WASF2 (Wiskott-Aldrich syndrome protein family member), Sus scrofa [A0A5K1VSC0]

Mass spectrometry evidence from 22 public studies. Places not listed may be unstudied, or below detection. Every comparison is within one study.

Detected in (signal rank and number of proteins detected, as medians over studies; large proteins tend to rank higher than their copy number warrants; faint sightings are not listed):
* anterior pituitary cells  no. 1100 of 6400 (1 study)
* lung  no. 1300 of 4600 (1 study)
* peripheral blood mononuclear cells  no. 1100 of 2800 (1 study)
* lung lower lobe  no. 1200 of 3200 (1 study)
* pancreatic ductal organoids  no. 1900 of 8300 (1 study)
* lung upper lobe  no. 1300 of 2900 (1 study)
* small intestine submucosa  no. 900 of 1300 (1 study)
* pancreas  no. 2000 of 6500 (2 studies, 1100 to 2900)
* caudate nucleus  no. 1900 of 5100 (1 study)
* IPEC-J2 cells (Sus scrofa with Salmonella enterica)  no. 1200 of 2100 (1 study)
* pituitary gland  no. 2200 of 6400 (1 study)
* heart  no. 1300 of 2400 (1 study)
* airway leukocytes  no. 1400 of 2400 (1 study)
* lung  no. 1900 of 4200 (2 studies, 1500 to 2300)
* endometrium  no. 2100 of 5100 (1 study)
* liver  no. 2400 of 5600 (1 study)
* left ventricle  no. 2200 of 5000 (1 study)
* cerebral cortex  no. 2200 of 4600 (1 study)
* left atrium  no. 2500 of 5200 (1 study)
* cecum  no. 2100 of 3500 (1 study)
* right ventricle  no. 2600 of 5000 (1 study)
* ileum  no. 2100 of 3300 (1 study)
* right atrium  no. 2700 of 5200 (1 study)
* granulosa cells  no. 2500 of 4300 (1 study)
* longissimus dorsi muscle  no. 2700 of 5100 (1 study)
* heart left ventricle  no. 2400 of 3500 (1 study)

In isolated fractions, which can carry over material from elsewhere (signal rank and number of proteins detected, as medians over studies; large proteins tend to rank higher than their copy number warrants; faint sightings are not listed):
* blood plasma, depleted of abundant proteins  no. 240 of 1100 (1 study)